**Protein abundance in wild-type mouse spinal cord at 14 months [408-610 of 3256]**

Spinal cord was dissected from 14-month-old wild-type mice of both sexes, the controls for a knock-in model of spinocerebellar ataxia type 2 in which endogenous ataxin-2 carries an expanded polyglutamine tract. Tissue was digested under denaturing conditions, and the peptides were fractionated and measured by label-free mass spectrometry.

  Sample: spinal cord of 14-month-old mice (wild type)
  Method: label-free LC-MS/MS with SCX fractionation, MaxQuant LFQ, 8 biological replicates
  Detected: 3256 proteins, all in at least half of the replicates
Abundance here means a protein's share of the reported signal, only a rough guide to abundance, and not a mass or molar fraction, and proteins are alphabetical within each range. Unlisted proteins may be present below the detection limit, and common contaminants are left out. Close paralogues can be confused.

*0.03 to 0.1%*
gene	accession	description
Acadl	P51174	Long-chain specific acyl-CoA dehydrogenase, mitochondrial
Acat2	Q8CAY6	Acetyl-CoA acetyltransferase, cytosolic
Acot13	Q9CQR4	Acyl-coenzyme A thioesterase 13
Acsl6	Q91WC3	Long-chain-fatty-acid--CoA ligase 6
Actr1b	Q8R5C5	Beta-centractin
Actr2	P61161	Actin-related protein 2
Actr3	Q99JY9	Actin-related protein 3
Acyp2	P56375	Acylphosphatase-2
Add1	F8WGR0	Alpha-adducin
Add2	Q9QYB8	Beta-adducin
Add3	A0A494B9K4	Adducin 3
Adk	P55264	Adenosine kinase
Ahcy	P50247	Adenosylhomocysteinase
Ank2	S4R2F3	Ankyrin 2, brain
Anxa2	P07356	Annexin A2
Ap2a1	P17426	AP-2 complex subunit alpha-1
Aqp4	P55088	Aquaporin-4
Asrgl1	Q8C0M9	Isoaspartyl peptidase/L-asparaginase
Atp2b3	A2ALL9	Calcium-transporting ATPase
Atp5mf	P56135	ATP synthase F(0) complex subunit f, mitochondrial
Atp5mg	Q9CPQ8	ATP synthase F(0) complex subunit g, mitochondrial
Atp6v0a1	K3W4T3	V-type proton ATPase subunit a
Atp6v0d1	P51863	V-type proton ATPase subunit d 1
Bcan	Q61361	Brevican core protein
Bpnt1	A0A1B0GRV0	3'(2'),5'-bisphosphate nucleotidase 1
Cadm4	Q8R464	Cell adhesion molecule 4
Cadps	Q80TJ1	Calcium-dependent secretion activator 1
Camk2g	A0A2I3BQP6	calcium/calmodulin-dependent protein kinase
Capza2	P47754	F-actin-capping protein subunit alpha-2
Cct3	P80318	T-complex protein 1 subunit gamma
Cct5	P80316	T-complex protein 1 subunit epsilon
Cct7	P80313	T-complex protein 1 subunit eta
Cct8	P42932	T-complex protein 1 subunit theta
Cfl2	P45591	Cofilin-2
Chmp4b	Q9D8B3	Charged multivesicular body protein 4b
Ckm	P07310	Creatine kinase M-type
Clic4	Q9QYB1	Chloride intracellular channel protein 4
Clip2	Q9Z0H8	CAP-Gly domain-containing linker protein 2
Cltb	Q6IRU5	Clathrin light chain B
Cmpk1	Q9DBP5	UMP-CMP kinase
Cstb	Q62426	Cystatin-B
Ddah2	Q99LD8	Putative hydrolase DDAH2
Dnajc5	P60904	DnaJ homolog subfamily C member 5
Dpysl5	Q9EQF6	Dihydropyrimidinase-related protein 5
Dync1i2	Q3TPJ8	Cytoplasmic dynein 1 intermediate chain 2
Echs1	Q8BH95	Enoyl-CoA hydratase, mitochondrial
Eif3d	O70194	Eukaryotic translation initiation factor 3 subunit D
Eif5a	P63242	Eukaryotic translation initiation factor 5A-1
Etfb	Q9DCW4	Electron transfer flavoprotein subunit beta
Fah	P35505	Fumarylacetoacetase
Fbxo2	Q80UW2	F-box only protein 2
Fscn1	Q61553	Fascin
Gdap1	O88741	Ganglioside-induced differentiation-associated protein 1
Glod4	Q9CPV4	Glyoxalase domain-containing protein 4
Gnaq	P21279	Guanine nucleotide-binding protein G(q) subunit alpha
Gsn	P13020	Gelsolin
Gucy1a2	F8VQK3	Guanylate cyclase soluble subunit alpha-2
H1-0	P10922	Histone H1.0
H1-3	P43277	Histone H1.3
H2az2/H2az1	Q3THW5	Histone H2A.V
Hadhb	Q99JY0	Trifunctional enzyme subunit beta, mitochondrial
Hmgb1	P63158	High mobility group protein B1
Hnrnpk	B2M1R6	Heterogeneous nuclear ribonucleoprotein K
Hnrnpul1	Q8VDM6	Heterogeneous nuclear ribonucleoprotein U-like protein 1
Iqsec1	Q8R0S2	IQ motif and SEC7 domain-containing protein 1
Kif21a	Q9QXL2	Kinesin-like protein KIF21A
Kif5b	Q61768	Kinesin-1 heavy chain
Lap3	Q9CPY7	Cytosol aminopeptidase
Lxn	P70202	Latexin
Mapk3	Q63844	Mitogen-activated protein kinase 3
Marcks	P26645	Myristoylated alanine-rich C-kinase substrate
Metap2	O08663	Methionine aminopeptidase 2
Msn	P26041	Moesin
Mtpn	P62774	Myotrophin
Myh10	Q5SV64	Myosin-10
Myh9	Q8VDD5	Myosin-9
Myo1d	Q5SYD0	Unconventional myosin-Id
Myo5a	Q99104	Unconventional myosin-Va
Napg	Q9CWZ7	Gamma-soluble NSF attachment protein
Ndufa12	Q7TMF3	NADH dehydrogenase [ubiquinone] 1 alpha subcomplex subunit 12
Ndufa5	Q9CPP6	NADH dehydrogenase [ubiquinone] 1 alpha subcomplex subunit 5
Ndufb9	Q9CQJ8	NADH dehydrogenase [ubiquinone] 1 beta subcomplex subunit 9
Ndufs2	Q91WD5	NADH dehydrogenase [ubiquinone] iron-sulfur protein 2, mitochondrial
Ndufs6	P52503	NADH dehydrogenase [ubiquinone] iron-sulfur protein 6, mitochondrial
Ndufs7	Q9DC70	NADH dehydrogenase [ubiquinone] iron-sulfur protein 7, mitochondrial
Nf1	Q04690	Neurofibromin
Nfs1	Q9Z1J3	Cysteine desulfurase
Nherf1	P70441	Na(+)/H(+) exchange regulatory cofactor NHE-RF1
Nsfl1c	Q9CZ44	NSFL1 cofactor p47
Nutf2	P61971	Nuclear transport factor 2
Omg	Q63912	Oligodendrocyte-myelin glycoprotein
Otub1	Q7TQI3	Ubiquitin thioesterase OTUB1
Oxct1	Q9D0K2	Succinyl-CoA:3-ketoacid coenzyme A transferase 1, mitochondrial
Pafah1b2	Q61206	Platelet-activating factor acetylhydrolase IB subunit alpha2
Pcbp1	P60335	Poly(rC)-binding protein 1
Pcp4	P63054	Calmodulin regulator protein PCP4
Pfkm	P47857	ATP-dependent 6-phosphofructokinase, muscle type
Pfkp	Q9WUA3	ATP-dependent 6-phosphofructokinase, platelet type
Pgd	Q9DCD0	6-phosphogluconate dehydrogenase, decarboxylating
Phyhipl	Q8BGT8	Phytanoyl-CoA hydroxylase-interacting protein-like
Pip4k2a	O70172	Phosphatidylinositol 5-phosphate 4-kinase type-2 alpha
Ppa1	Q9D819	Inorganic pyrophosphatase
Ppp2ca	P63330	Serine/threonine-protein phosphatase 2A catalytic subunit alpha isoform
Ppp3r1	Q63810	Calcineurin subunit B type 1
Prnp	P04925	Major prion protein
Psma1	Q9R1P4	Proteasome subunit alpha type-1
Psma6	Q9QUM9	Proteasome subunit alpha type-6
Psmb6	Q60692	Proteasome subunit beta type-6
Psmc4	P54775	26S proteasome regulatory subunit 6B
Ptma	P26350	Prothymosin alpha
Ptprz1	B9EKR1	Receptor-type tyrosine-protein phosphatase zeta
Pura	P42669	Transcriptional activator protein Pur-alpha
Rab11b/Rab11a	P46638	Ras-related protein Rab-11B
Rab1a	P62821	Ras-related protein Rab-1A
Rab3c	P62823	Ras-related protein Rab-3C
Rab6b	P61294	Ras-related protein Rab-6B
Rack1	P68040	Small ribosomal subunit protein RACK1
Rad23b	P54728	UV excision repair protein RAD23 homolog B
Rhoa	Q9QUI0	Transforming protein RhoA
Rpl23a	P62751	Large ribosomal subunit protein uL23
Rpl6	P47911	Large ribosomal subunit protein eL6
Rpl7	P14148	Large ribosomal subunit protein uL30
Rpl7a	P12970	Large ribosomal subunit protein eL8
Rplp2	P99027	Large ribosomal subunit protein P2
Rps21	Q9CQR2	Small ribosomal subunit protein eS21
Rps3	P62908	Small ribosomal subunit protein uS3
Rpsa	P14206	Small ribosomal subunit protein uS2
Rufy3	Q9D394	Protein RUFY3
Ryr2	E9Q401	Ryanodine receptor 2
S100a13	P97352	Protein S100-A13
Scamp1	Q8K021	Secretory carrier-associated membrane protein 1
Septin5	A0A338P769	Septin
Septin6	Q9R1T4	Septin-6
Serpina3k	A0A0R4J0I1	Serine (or cysteine) peptidase inhibitor, clade A, member 3K
Serpinb1b	Q8VHP7	Leukocyte elastase inhibitor B
Serpinb6	Q60854	Serpin B6
Sfxn3	Q91V61	Sideroflexin-3
Sh3glb2	A2AWI7	Endophilin-B2
Slc16a1	P53986	Monocarboxylate transporter 1
Slc32a1	O35633	Vesicular inhibitory amino acid transporter
Slc6a5	Q761V0	Sodium- and chloride-dependent glycine transporter 2
Snap91	Q61548	Clathrin coat assembly protein AP180
Sorbs2	Q3UTJ2	Sorbin and SH3 domain-containing protein 2
Spta1	P08032	Spectrin alpha chain, erythrocytic 1
St13	Q99L47	Hsc70-interacting protein
Sv2c	Q69ZS6	Synaptic vesicle glycoprotein 2C
Syne1	Q6ZWR6	Nesprin-1
Tcp1	P11983	T-complex protein 1 subunit alpha
Timm9	Q9WV98	Mitochondrial import inner membrane translocase subunit Tim9
Tmod2	Q9JKK7	Tropomodulin-2
Tom1l2	Q5SRX1	TOM1-like protein 2
Tomm70	Q9CZW5	Mitochondrial import receptor subunit TOM70
Ttr	P07309	Transthyretin
Txnl1	Q8CDN6	Thioredoxin-like protein 1

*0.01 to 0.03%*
gene	protein_id	description
Ak3	Q9WTP7	GTP:AMP phosphotransferase AK3, mitochondrial
Atp2b1	G5E829	Plasma membrane calcium-transporting ATPase 1
Atp6v1g1	Q9CR51	V-type proton ATPase subunit G 1
Cadm3	Q99N28	Cell adhesion molecule 3
Capzb	P47757	F-actin-capping protein subunit beta
Caskin1	Q6P9K8	Caskin-1
Cct4	P80315	T-complex protein 1 subunit delta
Cdv3	Q4VAA2	Protein CDV3
Ces1c	P23953	Carboxylesterase 1C
Cntnap2	Q9CPW0	Contactin-associated protein-like 2
Coro1b	Q9WUM3	Coronin-1B
Cyrib	Q921M7	CYFIP-related Rac1 interactor B
Ddt	O35215	D-dopachrome decarboxylase
Dusp3	Q9D7X3	Dual specificity protein phosphatase 3
Eif4e	P63073	Eukaryotic translation initiation factor 4E
Fgf1	P61148	Fibroblast growth factor 1
Hnrnph1	O35737	Heterogeneous nuclear ribonucleoprotein H
Hsd17b10	O08756	3-hydroxyacyl-CoA dehydrogenase type-2
Hsp90b1	P08113	Endoplasmin
Ighg2b	A0A075B5P3	Immunoglobulin heavy constant gamma 2B
Igkc	P01837	Immunoglobulin kappa constant
Kcnab2	P62482	Voltage-gated potassium channel subunit beta-2
Lasp1	Q61792	LIM and SH3 domain protein 1
Macroh2a1	Q9QZQ8	Core histone macro-H2A.1
Map1lc3a	Q91VR7	Microtubule-associated protein 1 light chain 3 alpha
Map2k1	P31938	Dual specificity mitogen-activated protein kinase kinase 1
Mapk1	P63085	Mitogen-activated protein kinase 1
Mecp2	Q9Z2D6	Methyl-CpG-binding protein 2
Naxe	Q8K4Z3	NAD(P)H-hydrate epimerase
Ndufb7	Q9CR61	NADH dehydrogenase [ubiquinone] 1 beta subcomplex subunit 7
Necap1	Q9CR95	Adaptin ear-binding coat-associated protein 1
Npepps	Q11011	Puromycin-sensitive aminopeptidase
Oat	P29758	Ornithine aminotransferase, mitochondrial
P4hb	P09103	Protein disulfide-isomerase
Pcbp2	A0A2R8VHP9	Poly(rC) binding protein 2
Pdhx	Q8BKZ9	Pyruvate dehydrogenase protein X component, mitochondrial
Pgp	Q8CHP8	Glycerol-3-phosphate phosphatase
Pls3	B1AX58	Plastin-3
Ppid	Q9CR16	Peptidyl-prolyl cis-trans isomerase D
Prrt2	E9PUL5	Proline-rich transmembrane protein 2
Psma7	Q9Z2U0	Proteasome subunit alpha type-7
Rdx	P26043	Radixin
Rpl18	P35980	Large ribosomal subunit protein eL18
Rpl31	P62900	Large ribosomal subunit protein eL31
Rpl5	P47962	Large ribosomal subunit protein uL18
Rps20	P60867	Small ribosomal subunit protein uS10
Septin3	Q9Z1S5	Neuronal-specific septin-3
Sri	Q6P069	Sorcin
Syt1	P46096	Synaptotagmin-1